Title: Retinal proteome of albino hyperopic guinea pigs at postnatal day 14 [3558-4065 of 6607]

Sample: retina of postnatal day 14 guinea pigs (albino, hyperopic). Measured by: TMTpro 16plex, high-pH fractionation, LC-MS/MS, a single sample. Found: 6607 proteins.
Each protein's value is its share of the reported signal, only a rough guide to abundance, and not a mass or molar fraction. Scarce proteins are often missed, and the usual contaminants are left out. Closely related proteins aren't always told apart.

KCTD3 (Potassium channel tetramerization domain containing 3): 48 ppm; ITIH4 (Uncharacterized protein): 48 ppm; SLC12A6 (Uncharacterized protein): 48 ppm; SEC11A (Signal peptidase complex catalytic subunit SEC11): 48 ppm; Arf4 (Uncharacterized protein): 48 ppm; NHP2 (Ribonucloprotein): 48 ppm; LRTM1 (Uncharacterized protein): 48 ppm; DTYMK (Thymidylate_kin domain-containing protein): 48 ppm.
DNPH1 (2'-deoxynucleoside 5'-phosphate N-hydrolase 1): 48 ppm; DCTN6 (Uncharacterized protein): 48 ppm; OSBPL9 (Oxysterol-binding protein): 48 ppm; TWF2 (Uncharacterized protein): 48 ppm; Dnajc17 (J domain-containing protein): 48 ppm; PKN1 (Uncharacterized protein): 48 ppm; RPS4X (40S ribosomal protein S4): 48 ppm; GATD1 (Uncharacterized protein): 48 ppm.
RFC5 (AAA domain-containing protein): 47 ppm; PLCH2 (Phosphoinositide phospholipase C): 47 ppm; EMC3 (ER membrane protein complex subunit 3): 47 ppm; CALCOCO1 (Uncharacterized protein): 47 ppm; RNF123 (Uncharacterized protein): 47 ppm; Ahsa2p (Aha1_N domain-containing protein): 47 ppm; TRAPPC2L (Uncharacterized protein): 47 ppm; OS9 (PRKCSH domain-containing protein): 47 ppm.
MEIS1 (Homeobox domain-containing protein): 47 ppm; LOC100726034 (Magnesium-dependent phosphatase 1): 47 ppm; AVL9 (UDENN domain-containing protein): 47 ppm; C19orf66 (Shiftless antiviral inhibitor of ribosomal frameshifting): 47 ppm; Ube2f (UBIQUITIN_CONJUGAT_2 domain-containing protein): 47 ppm; TDG (UDG domain-containing protein): 47 ppm; TNPO3 (Xpo1 domain-containing protein): 47 ppm; LOC100733361 (Conserved oligomeric Golgi complex subunit 1): 47 ppm.
BTD (CN hydrolase domain-containing protein): 47 ppm; BCL7A (Uncharacterized protein): 47 ppm; BLTP1 (Bridge-like lipid transfer protein family member 1): 47 ppm; WASHC3 (Uncharacterized protein): 47 ppm; MSRB2 (Peptide-methionine (R)-S-oxide reductase): 47 ppm; GTF2E1 (HTH TFE/IIEalpha-type domain-containing protein): 47 ppm; SLC18A3 (MFS domain-containing protein): 47 ppm; CDC42BPA (Uncharacterized protein): 47 ppm.
CLCN4 (Chloride channel protein): 47 ppm; ECSIT (ECSIT_Cterm domain-containing protein): 47 ppm; SELENOO (Uncharacterized protein): 47 ppm; NOSIP (Nitric oxide synthase-interacting protein): 47 ppm; SCFD2 (Uncharacterized protein): 47 ppm; BIN3 (BAR domain-containing protein): 46 ppm; ACSF2 (Uncharacterized protein): 46 ppm; BCO1 (Uncharacterized protein): 46 ppm.
THOC6 (WD_REPEATS_REGION domain-containing protein): 46 ppm; WASHC5 (WASH complex subunit 5): 46 ppm; AGPAT4 (PlsC domain-containing protein): 46 ppm; OARD1 (Macro domain-containing protein): 46 ppm; TCF4 (Transcription factor 4): 46 ppm; NDUFB6 (Uncharacterized protein): 46 ppm; DMWD (WD_REPEATS_REGION domain-containing protein): 46 ppm; Smn1 (Tudor domain-containing protein): 46 ppm.
MAK (Protein kinase domain-containing protein): 46 ppm; MAPK14 (Mitogen-activated protein kinase): 46 ppm; DICER1 (Uncharacterized protein): 46 ppm; RAB30 (Uncharacterized protein): 46 ppm; MOB3B (Uncharacterized protein): 46 ppm; LEO1 (Uncharacterized protein): 46 ppm; OSBPL8 (Oxysterol-binding protein): 46 ppm; INTS7 (Uncharacterized protein): 46 ppm.
MRPL11 (Uncharacterized protein): 46 ppm; REEP2 (Receptor expression-enhancing protein): 46 ppm; POC5 (Uncharacterized protein): 46 ppm; KCNJ10 (Uncharacterized protein): 46 ppm; PSD (Uncharacterized protein): 46 ppm; NISCH (PX domain-containing protein): 45 ppm; Nup43 (WD_REPEATS_REGION domain-containing protein): 45 ppm; TMEM38A (Uncharacterized protein): 45 ppm.
ZDHHC17 (Palmitoyltransferase): 45 ppm; Nrbp2 (Uncharacterized protein): 45 ppm; SH3KBP1 (Uncharacterized protein): 45 ppm; HMGN3 (Uncharacterized protein): 45 ppm; GIPC1 (PDZ domain-containing protein): 45 ppm; RINT1 (Uncharacterized protein): 45 ppm; NMD3 (60S ribosomal export protein NMD3): 45 ppm; COIL (Coilin_N domain-containing protein): 45 ppm.
PPFIA1 (Uncharacterized protein): 45 ppm; Sigmar1 (Uncharacterized protein): 45 ppm; PIGB (Mannosyltransferase): 45 ppm; BOLA3 (Uncharacterized protein): 45 ppm; MRPS7 (Ribosomal_S7 domain-containing protein): 45 ppm; SYNGR3 (Synaptogyrin): 45 ppm; UNC119B (GMP_PDE_delta domain-containing protein): 45 ppm; KCTD8 (Potassium channel tetramerization domain containing 8): 45 ppm.
PSMF1 (Uncharacterized protein): 45 ppm; RIMS2 (Uncharacterized protein): 45 ppm; KIAA1549 (Uncharacterized protein): 45 ppm; WDR18 (WD_REPEATS_REGION domain-containing protein): 45 ppm; RDH13 (Uncharacterized protein): 45 ppm; DAPL1 (Uncharacterized protein): 45 ppm; MOB1B (MOB kinase activator 1B): 44 ppm; Nptx1 (Uncharacterized protein): 44 ppm.
Cryab (AlphaB-crystallin): 44 ppm; ADSSL1 (Adenylosuccinate synthetase isozyme 1): 44 ppm; C1orf198 (DUF4706 domain-containing protein): 44 ppm; FAM32A (Uncharacterized protein): 44 ppm; PPP1CC (Serine/threonine-protein phosphatase): 44 ppm; BAG1 (BAG family molecular chaperone regulator 1): 44 ppm; SNRNP27 (SNRNP27 domain-containing protein): 44 ppm; MXRA8 (Matrix remodeling associated 8): 44 ppm.
MINDY2 (MINDY_DUB domain-containing protein): 44 ppm; LRFN2 (Uncharacterized protein): 44 ppm; EIF3B (Eukaryotic translation initiation factor 3 subunit B): 44 ppm; FUK (L-fucose kinase): 44 ppm; SMUG1 (Uncharacterized protein): 44 ppm; Ppil3 (Peptidyl-prolyl cis-trans isomerase): 44 ppm; Cryga (GammaA-crystallin): 44 ppm; TTC39C (Uncharacterized protein): 44 ppm.
H0VEA9 (RTC domain-containing protein): 44 ppm; MRPS26 (Uncharacterized protein): 44 ppm; AQP4 (Uncharacterized protein): 44 ppm; ATRN (Uncharacterized protein): 44 ppm; CUTA (Uncharacterized protein): 44 ppm; Raver1 (Uncharacterized protein): 44 ppm; Arl2bp (ARL2_Bind_BART domain-containing protein): 44 ppm; KDM4C (Uncharacterized protein): 44 ppm.
PAQR4 (Uncharacterized protein): 44 ppm; FLAD1 (FAD synthase): 44 ppm; COG6 (Conserved oligomeric Golgi complex subunit 6): 44 ppm; DNAJC2 (Uncharacterized protein): 44 ppm; MDGA1 (Uncharacterized protein): 44 ppm; ACTR1B (Uncharacterized protein): 43 ppm; Apf (SERPIN domain-containing protein): 43 ppm; Psmd9 (PDZ domain-containing protein): 43 ppm.
PODXL2 (Uncharacterized protein): 43 ppm; Kcnj13 (Uncharacterized protein): 43 ppm; ATPAF2 (Uncharacterized protein): 43 ppm; GBA (Glucosylceramidase): 43 ppm; EEF1AKNMT (Methyltransf_11 domain-containing protein): 43 ppm; PDCD10 (Uncharacterized protein): 43 ppm; UMPS (OMPdecase domain-containing protein): 43 ppm; GNB4 (WD_REPEATS_REGION domain-containing protein): 43 ppm.
LOC100723593 (Carbonyl reductase (NADPH)): 43 ppm; RFC2 (AAA domain-containing protein): 43 ppm; DIAPH1 (Uncharacterized protein): 43 ppm; RAPH1 (Ras association (RalGDS/AF-6) and pleckstrin homology domains 1): 43 ppm; DYNLT3 (Uncharacterized protein): 43 ppm; MRPS35 (MRP-S28 domain-containing protein): 43 ppm; Rps29 (Uncharacterized protein): 43 ppm; NAT14 (N-acetyltransferase domain-containing protein): 43 ppm.
PPP2R5C (Serine/threonine-protein phosphatase 2A 56 kDa regulatory subunit): 43 ppm; RELA (RHD domain-containing protein): 43 ppm; CYB5B (Cytochrome b5 heme-binding domain-containing protein): 43 ppm; GLDC (Glycine cleavage system P protein): 43 ppm; DPY19L1 (Uncharacterized protein): 43 ppm; FNBP1 (Formin binding protein 1): 43 ppm; ZFYVE1 (Uncharacterized protein): 43 ppm; CLPTM1L (Uncharacterized protein): 43 ppm.
Hopx (Homeobox domain-containing protein): 43 ppm; RAB9A (Uncharacterized protein): 43 ppm; Babam1 (Uncharacterized protein): 43 ppm; ZFP62 (ZFP62 zinc finger protein): 43 ppm; INTS11 (Uncharacterized protein): 43 ppm; A0A286XRN2 (Rho guanine nucleotide exchange factor 18): 43 ppm; RNF185 (RING-type domain-containing protein): 43 ppm; POP1 (Uncharacterized protein): 43 ppm.
Exosc6 (RNase_PH domain-containing protein): 43 ppm; ASIC2 (Uncharacterized protein): 43 ppm; ZNF740 (Uncharacterized protein): 43 ppm; CCDC127 (Uncharacterized protein): 43 ppm; VPS50 (Uncharacterized protein): 43 ppm; MAPKAP1 (Uncharacterized protein): 42 ppm; GNL2 (Nucleolar GTP-binding protein 2): 42 ppm; MSH6 (DNA mismatch repair protein): 42 ppm.
WDR45 (Uncharacterized protein): 42 ppm; LOC100731358 (Beta_elim_lyase domain-containing protein): 42 ppm; ANXA1 (Annexin): 42 ppm; Isca1 (Fe-S_biosyn domain-containing protein): 42 ppm; LSM12 (AD domain-containing protein): 42 ppm; TGFB2 (Transforming growth factor beta): 42 ppm; CBX6 (Chromo domain-containing protein): 42 ppm; PCDH15 (Uncharacterized protein): 42 ppm.
TMEM33 (Uncharacterized protein): 42 ppm; HTRA2 (PDZ domain-containing protein): 42 ppm; ZFP37 (ZFP37 zinc finger protein): 42 ppm; VPS41 (Vacuolar protein sorting-associated protein 41 homolog): 42 ppm; RAB11FIP2 (Uncharacterized protein): 42 ppm; B3GLCT (Beta 3-glucosyltransferase): 42 ppm; SVOP (MFS domain-containing protein): 42 ppm; CCDC58 (Protein MIX23): 42 ppm.
ZNF48 (Uncharacterized protein): 42 ppm; CLN6 (Uncharacterized protein): 42 ppm; ZMYM4 (Uncharacterized protein): 42 ppm; MINDY1 (MINDY_DUB domain-containing protein): 42 ppm; DOCK9 (Dedicator of cytokinesis 9): 42 ppm; ADCK1 (ABC1 domain-containing protein): 42 ppm; PTP4A3 (TYR_PHOSPHATASE_2 domain-containing protein): 42 ppm; LOC100721664 (IF rod domain-containing protein): 42 ppm.
PTRH2 (Uncharacterized protein): 42 ppm; H0VFY3 (Crumbs cell polarity complex component 1): 42 ppm; GPAA1 (Uncharacterized protein): 42 ppm; Brcc3 (MPN domain-containing protein): 42 ppm; ITM2B (Integral membrane protein 2B): 42 ppm; FGB (Fibrinogen C-terminal domain-containing protein): 41 ppm; TMEM38B (Uncharacterized protein): 41 ppm; CCDC186 (Coiled-coil domain containing 186): 41 ppm.
SAR1B (Uncharacterized protein): 41 ppm; MVK (Mevalonate kinase): 41 ppm; LOC100727296 (Dol-P-Glc:Glc(2)Man(9)GlcNAc(2)-PP-Dol alpha-1,2-glucosyltransferase): 41 ppm; Lage3 (Uncharacterized protein): 41 ppm; FSCN2 (Fascin): 41 ppm; COX6A1 (Cytochrome c oxidase subunit 6A, mitochondrial): 41 ppm; TBC1D9B (Uncharacterized protein): 41 ppm; TTC37 (Superkiller complex protein 3): 41 ppm.
Taf9 (Uncharacterized protein): 41 ppm; LIPE (Uncharacterized protein): 41 ppm; Rab13 (Uncharacterized protein): 41 ppm; PLXNA1 (Sema domain-containing protein): 41 ppm; UBE2R2 (UBIQUITIN_CONJUGAT_2 domain-containing protein): 41 ppm; SYT12 (C2 domain-containing protein): 41 ppm; CPNE4 (Copine 4): 41 ppm; NUP85 (Nuclear pore complex protein Nup85): 41 ppm.
GDE1 (GP-PDE domain-containing protein): 41 ppm; Snrpe (Small nuclear ribonucleoprotein E): 41 ppm; NPHP1 (Nephrocystin 1): 41 ppm; IFT140 (Intraflagellar transport 140): 41 ppm; PPP1R1A (Uncharacterized protein): 41 ppm; YTHDF2 (YTH N6-methyladenosine RNA binding protein 2): 41 ppm; UACA (ANK_REP_REGION domain-containing protein): 41 ppm; CRTC1 (Uncharacterized protein): 41 ppm.
ARL15 (Uncharacterized protein): 41 ppm; PPP1R3F (Protein phosphatase 1 regulatory subunit 3F): 41 ppm; CAVIN3 (Uncharacterized protein): 41 ppm; GSDMA (Uncharacterized protein): 41 ppm; SYPL1 (MARVEL domain-containing protein): 41 ppm; CPD (Uncharacterized protein): 41 ppm; DDRGK1 (Uncharacterized protein): 41 ppm; VPS52 (Uncharacterized protein): 40 ppm.
FAH (Fumarylacetoacetase): 40 ppm; SCPEP1 (Carboxypeptidase): 40 ppm; DFFA (CIDE-N domain-containing protein): 40 ppm; PROX1 (Prospero domain-containing protein): 40 ppm; CLCN6 (Chloride channel protein): 40 ppm; Mknk1 (Protein kinase domain-containing protein): 40 ppm; MAP4K5 (Mitogen-activated protein kinase kinase kinase kinase): 40 ppm; PRPF39 (Uncharacterized protein): 40 ppm.
CDH13 (Uncharacterized protein): 40 ppm; APAF1 (Apoptotic protease-activating factor 1): 40 ppm; PPP4R3B (SMK-1 domain-containing protein): 40 ppm; DPCD (Uncharacterized protein): 40 ppm; AGPAT5 (PlsC domain-containing protein): 40 ppm; PAXBP1 (GCFC domain-containing protein): 40 ppm; KMT5C (Histone-lysine N-methyltransferase): 40 ppm; GLTP (GLTP domain-containing protein): 40 ppm.
PLS1 (Uncharacterized protein): 40 ppm; GNG7 (Guanine nucleotide-binding protein subunit gamma): 40 ppm; SERF2 (4F5 domain-containing protein): 40 ppm; DHRS1 (Uncharacterized protein): 40 ppm; NCOA1 (Nuclear receptor coactivator): 40 ppm; PRKRIP1 (Uncharacterized protein): 40 ppm; HSCB (J domain-containing protein): 40 ppm; UROS (HEM4 domain-containing protein): 40 ppm.
WDR54 (WD_REPEATS_REGION domain-containing protein): 40 ppm; RBPMS (RRM domain-containing protein): 40 ppm; AKAP7 (Uncharacterized protein): 40 ppm; SIPA1L3 (Uncharacterized protein): 40 ppm; HEATR5B (HEAT repeat containing 5B): 40 ppm; Washc1 (WH2 domain-containing protein): 39 ppm; CLUH (Clustered mitochondria protein homolog): 39 ppm; NDUFA3 (Uncharacterized protein): 39 ppm.
PIK3CB (Phosphatidylinositol 4,5-bisphosphate 3-kinase catalytic subunit): 39 ppm; HDAC3 (Histone deacetylase): 39 ppm; GNG4 (Guanine nucleotide-binding protein subunit gamma): 39 ppm; UQCC1 (Uncharacterized protein): 39 ppm; USP28 (USP domain-containing protein): 39 ppm; PTDSS2 (Uncharacterized protein): 39 ppm; GPR107 (Uncharacterized protein): 39 ppm; LOC100720650 (SERPIN domain-containing protein): 39 ppm.
EI24 (Uncharacterized protein): 39 ppm; P4HTM (Fe2OG dioxygenase domain-containing protein): 39 ppm; Sephs2 (Uncharacterized protein): 39 ppm; CLEC16A (FPL domain-containing protein): 39 ppm; NF2 (FERM domain-containing protein): 39 ppm; HECW1 (Uncharacterized protein): 39 ppm; SMPD2 (Endo/exonuclease/phosphatase domain-containing protein): 39 ppm; ATM (Serine-protein kinase ATM): 39 ppm.
ACOT9 (Uncharacterized protein): 39 ppm; SUCLG2 (Succinate--CoA ligase): 39 ppm; CYLD (Uncharacterized protein): 39 ppm; IFT172 (Uncharacterized protein): 39 ppm; CAPN5 (Calpain catalytic domain-containing protein): 39 ppm; TMEM168 (Uncharacterized protein): 39 ppm; ALS2 (Uncharacterized protein): 39 ppm; RB1CC1 (ATG11 domain-containing protein): 39 ppm.
SLC7A5 (Uncharacterized protein): 39 ppm; XXYLT1 (Uncharacterized protein): 39 ppm; YTHDC2 (Uncharacterized protein): 39 ppm; SEPSECS (O-phosphoseryl-tRNA(Sec) selenium transferase): 39 ppm; IGF2R (Fibronectin type-II domain-containing protein): 39 ppm; TMEM9B (Uncharacterized protein): 39 ppm; KDM1B (Uncharacterized protein): 39 ppm; NCOA2 (Nuclear receptor coactivator): 39 ppm.
MTX2 (Uncharacterized protein): 39 ppm; EXOSC9 (Uncharacterized protein): 39 ppm; BPTF (Uncharacterized protein): 39 ppm; CHCHD10 (CHCH domain-containing protein): 39 ppm; RUFY1 (Uncharacterized protein): 39 ppm; SLC24A4 (Solute carrier family 24 member 4): 39 ppm; PHKB (Phosphorylase b kinase regulatory subunit): 39 ppm; MT2A (Metallothionein): 38 ppm.
WWOX (Uncharacterized protein): 38 ppm; CACNB3 (SH3 domain-containing protein): 38 ppm; RPAP1 (Uncharacterized protein): 38 ppm; XPOT (Exportin-T): 38 ppm; TTC19 (TPR_REGION domain-containing protein): 38 ppm; ELAC2 (Uncharacterized protein): 38 ppm; TNFAIP3 (Uncharacterized protein): 38 ppm; Nol3 (CARD domain-containing protein): 38 ppm.
MED17 (Mediator of RNA polymerase II transcription subunit 17): 38 ppm; RRS1 (Ribosome biogenesis regulatory protein): 38 ppm; TCP11L1 (Uncharacterized protein): 38 ppm; MMS19 (Uncharacterized protein): 38 ppm; TMEM199 (Transmembrane protein 199): 38 ppm; USP24 (Ubiquitin specific peptidase 24): 38 ppm; ERLIN1 (PHB domain-containing protein): 38 ppm; OSBPL11 (Oxysterol-binding protein): 38 ppm.
MPC2 (Mitochondrial pyruvate carrier): 38 ppm; EPS15 (Uncharacterized protein): 38 ppm; Gpalpp1 (Uncharacterized protein): 38 ppm; NXT1 (NTF2 domain-containing protein): 38 ppm; VPS37B (VPS37 C-terminal domain-containing protein): 38 ppm; GOLGA7 (Erf4 domain-containing protein): 38 ppm; DIS3L2 (DIS3-like exonuclease 2): 38 ppm; GDA (Guanine deaminase): 38 ppm.
ZBTB14 (Uncharacterized protein): 38 ppm; CD63 (Tetraspanin): 38 ppm; KIF21B (Uncharacterized protein): 38 ppm; ROBO2 (Roundabout guidance receptor 2): 38 ppm; RRP1 (Uncharacterized protein): 38 ppm; PDZD8 (Uncharacterized protein): 38 ppm; WARS2 (Uncharacterized protein): 38 ppm; EPM2AIP1 (Uncharacterized protein): 38 ppm.
NR2C2 (Uncharacterized protein): 38 ppm; FOCAD (DUF3730 domain-containing protein): 38 ppm; SLC25A14 (Uncharacterized protein): 38 ppm; MAEA (Uncharacterized protein): 38 ppm; UBQLN2 (Uncharacterized protein): 38 ppm; PHF11 (PHD finger protein 11): 38 ppm; PLEKHD1 (PH domain-containing protein): 38 ppm; EXOSC5 (Uncharacterized protein): 37 ppm.
CDK18 (Protein kinase domain-containing protein): 37 ppm; TBC1D23 (Uncharacterized protein): 37 ppm; SH3BP5L (Uncharacterized protein): 37 ppm; GOLPH3L (Uncharacterized protein): 37 ppm; MARCH5 (RING-CH-type domain-containing protein): 37 ppm; IFT122 (WD_REPEATS_REGION domain-containing protein): 37 ppm; A0A286XD70 (GRIP domain-containing protein): 37 ppm; FLNC (Uncharacterized protein): 37 ppm.
SNX18 (Sorting nexin): 37 ppm; H0UUV7 (Dolichyl-diphosphooligosaccharide--protein glycosyltransferase subunit DAD1): 37 ppm; SLC2A12 (MFS domain-containing protein): 37 ppm; NDUFB3 (Uncharacterized protein): 37 ppm; HLTF (Uncharacterized protein): 37 ppm; SNF8 (Vacuolar-sorting protein SNF8): 37 ppm; CA1 (Alpha-carbonic anhydrase domain-containing protein): 37 ppm; PEX7 (WD_REPEATS_REGION domain-containing protein): 37 ppm.
UFM1 (Ubiquitin-fold modifier 1): 37 ppm; TMEM109 (Uncharacterized protein): 37 ppm; HRAS (Uncharacterized protein): 37 ppm; NCKIPSD (SH3 domain-containing protein): 37 ppm; DUT (dUTPase domain-containing protein): 37 ppm; PRKCD (Protein kinase C delta type): 37 ppm; DNAJC19 (J domain-containing protein): 37 ppm; CCDC51 (Uncharacterized protein): 37 ppm.
PRMT8 (Uncharacterized protein): 37 ppm; BAZ2A (Uncharacterized protein): 37 ppm; C16orf70 (Phagophore assembly factor 1): 37 ppm; GABRB3 (Uncharacterized protein): 37 ppm; Pcmtd2 (Uncharacterized protein): 37 ppm; VKORC1 (VKc domain-containing protein): 37 ppm; PPTC7 (Protein phosphatase): 37 ppm; UAP1L1 (Uncharacterized protein): 37 ppm.
DDX47 (Uncharacterized protein): 37 ppm; SRA1 (Steroid receptor RNA activator 1): 37 ppm; MRRF (RRF domain-containing protein): 37 ppm; MAZ (MYC associated zinc finger protein): 37 ppm; PTGFRN (Uncharacterized protein): 37 ppm; WASHC4 (Uncharacterized protein): 37 ppm; H0VQ88 (Uncharacterized protein): 37 ppm; JAK1 (Tyrosine-protein kinase): 37 ppm.
SERPINA6 (SERPIN domain-containing protein): 37 ppm; MYH3 (Uncharacterized protein): 37 ppm; FAM210B (DUF1279 domain-containing protein): 37 ppm; C19orf25 (Uncharacterized protein): 37 ppm; CD99L2 (Uncharacterized protein): 37 ppm; TMPPE (Transmembrane protein with metallophosphoesterase domain): 37 ppm; AKT1S1 (Uncharacterized protein): 37 ppm; MFAP3L (Ig-like domain-containing protein): 36 ppm.
RAB3IP (RAB3A interacting protein): 36 ppm; TAOK3 (Protein kinase domain-containing protein): 36 ppm; YIF1B (Uncharacterized protein): 36 ppm; RPA2 (RPA_C domain-containing protein): 36 ppm; FAIM2 (Uncharacterized protein): 36 ppm; GAS7 (Uncharacterized protein): 36 ppm; CASP6 (Uncharacterized protein): 36 ppm; LSM5 (U6 snRNA-associated Sm-like protein LSm5): 36 ppm.
SLC35B2 (Uncharacterized protein): 36 ppm; Rbm7 (RRM domain-containing protein): 36 ppm; GNL3 (CP-type G domain-containing protein): 36 ppm; LCLAT1 (PlsC domain-containing protein): 36 ppm; MANBAL (Uncharacterized protein): 36 ppm; CPSF4 (Uncharacterized protein): 36 ppm; MRPL39 (Uncharacterized protein): 36 ppm; PI4KB (Uncharacterized protein): 36 ppm.
Apoo (MICOS complex subunit): 36 ppm; LPGAT1 (PlsC domain-containing protein): 36 ppm; PCP2 (Uncharacterized protein): 36 ppm; C11orf68 (Uncharacterized protein): 36 ppm; VMA21 (Vacuolar ATPase assembly integral membrane protein VMA21): 36 ppm; TSPAN7 (Tetraspanin): 36 ppm; RPS19BP1 (Uncharacterized protein): 36 ppm; ANGEL2 (Endo/exonuclease/phosphatase domain-containing protein): 36 ppm.
NFYB (CBFD_NFYB_HMF domain-containing protein): 36 ppm; EFR3B (Uncharacterized protein): 36 ppm; ARHGEF11 (Uncharacterized protein): 36 ppm; CPNE9 (Uncharacterized protein): 36 ppm; ARL13B (Uncharacterized protein): 36 ppm; RING1 (RING-type domain-containing protein): 36 ppm; Atp5mf (ATP synthase F(0) complex subunit f, mitochondrial): 36 ppm; Lbr (Tudor domain-containing protein): 36 ppm.
SMAP1 (Arf-GAP domain-containing protein): 36 ppm; BRD7 (Bromo domain-containing protein): 36 ppm; PTPN2 (Tyrosine-protein phosphatase non-receptor type): 36 ppm; MRPS23 (MRP-S23 domain-containing protein): 36 ppm; DDHD2 (Uncharacterized protein): 36 ppm; ZYG11B (Uncharacterized protein): 36 ppm; VAX2 (Homeobox domain-containing protein): 36 ppm; RER1 (Protein RER1): 36 ppm.
ATG101 (Uncharacterized protein): 36 ppm; SLC27A6 (AMP-binding domain-containing protein): 35 ppm; ZBTB8OS (Archease domain-containing protein): 35 ppm; ABHD3 (AB hydrolase-1 domain-containing protein): 35 ppm; SARAF (Store-operated calcium entry associated regulatory factor): 35 ppm; TAF5 (TATA-box binding protein associated factor 5): 35 ppm; SAMD14 (SAM domain-containing protein): 35 ppm; MOB2 (Uncharacterized protein): 35 ppm.
FRG1 (Uncharacterized protein): 35 ppm; POLR2G (S1 domain-containing protein): 35 ppm; PITPNM3 (PITPNM family member 3): 35 ppm; TEFM (Uncharacterized protein): 35 ppm; Prkab1 (AMPKBI domain-containing protein): 35 ppm; ZBTB20 (Uncharacterized protein): 35 ppm; ZNF143 (Uncharacterized protein): 35 ppm; PARP2 (Poly [ADP-ribose] polymerase): 35 ppm.
DPAGT1 (Uncharacterized protein): 35 ppm; GDPD5 (GP-PDE domain-containing protein): 35 ppm; CTDSPL2 (FCP1 homology domain-containing protein): 35 ppm; DIP2A (DMAP-interaction domain-containing protein): 35 ppm; CDC16 (TPR_REGION domain-containing protein): 35 ppm; WFS1 (Uncharacterized protein): 35 ppm; CRIPT (Uncharacterized protein): 35 ppm; MTMR2 (Uncharacterized protein): 35 ppm.
Rplp1 (Uncharacterized protein): 35 ppm; C20orf27 (Adipose-secreted signaling protein): 35 ppm; PLCL1 (Phosphoinositide phospholipase C): 35 ppm; LAMTOR1 (Uncharacterized protein): 35 ppm; GOLM1 (Uncharacterized protein): 35 ppm; NAA35 (Uncharacterized protein): 35 ppm; NOL7 (NUC129 domain-containing protein): 35 ppm; PCDHGA6 (Uncharacterized protein): 35 ppm.
KCTD15 (BTB domain-containing protein): 35 ppm; ADGRL1 (Uncharacterized protein): 35 ppm; SPRYD7 (SPRY domain containing 7): 35 ppm; TFAP2A (TF_AP-2 domain-containing protein): 35 ppm; UPRT (Uncharacterized protein): 35 ppm; PIP5K1A (PIPK domain-containing protein): 35 ppm; PKN2 (Uncharacterized protein): 34 ppm; Tprkb (Uncharacterized protein): 34 ppm.
Selenot (Selenoprotein T): 34 ppm; COQ5 (2-methoxy-6-polyprenyl-1,4-benzoquinol methylase, mitochondrial): 34 ppm; ELAVL2 (ELAV-like protein): 34 ppm; ABCB6 (Uncharacterized protein): 34 ppm; CUNH6orf136 (Uncharacterized protein): 34 ppm; MAGI1 (Membrane associated guanylate kinase, WW and PDZ domain containing 1): 34 ppm; Epdr1 (Uncharacterized protein): 34 ppm; HGH1 (Uncharacterized protein): 34 ppm.
WDR74 (Uncharacterized protein): 34 ppm; AASDHPPT (ACPS domain-containing protein): 34 ppm; Xiap (RING-type domain-containing protein): 34 ppm; A0A286XVF2 (Mitochondrial ribosomal protein S28): 34 ppm; PRKN (E3 ubiquitin-protein ligase parkin): 34 ppm; UBAC1 (Uncharacterized protein): 34 ppm; VPS13A (Uncharacterized protein): 34 ppm; PHOSPHO1 (Uncharacterized protein): 34 ppm.
HAX1 (HCLS1-associated protein X-1): 34 ppm; MAD2L1 (HORMA domain-containing protein): 34 ppm; Lig1 (DNA ligase): 34 ppm; EBNA1BP2 (Uncharacterized protein): 34 ppm; FRZB (Uncharacterized protein): 34 ppm; NANP (Uncharacterized protein): 34 ppm; POLR2H (DNA-directed RNA polymerases I, II, and III subunit RPABC3): 34 ppm; ANO6 (Anoctamin): 34 ppm.
Shpk (FGGY_N domain-containing protein): 34 ppm; TRIM32 (Uncharacterized protein): 34 ppm; SHANK2 (Uncharacterized protein): 34 ppm; KDELR1 (ER lumen protein-retaining receptor): 34 ppm; CAAP1 (Uncharacterized protein): 34 ppm; Specc1l (Calponin-homology (CH) domain-containing protein): 34 ppm; PPP2R5B (Serine/threonine-protein phosphatase 2A 56 kDa regulatory subunit): 34 ppm; LOC100733352 (Cytochrome b-c1 complex subunit 10): 34 ppm.
WAC (WW domain-containing protein): 34 ppm; RFC4 (AAA domain-containing protein): 34 ppm; SRP19 (Uncharacterized protein): 34 ppm; PTPRG (Uncharacterized protein): 34 ppm.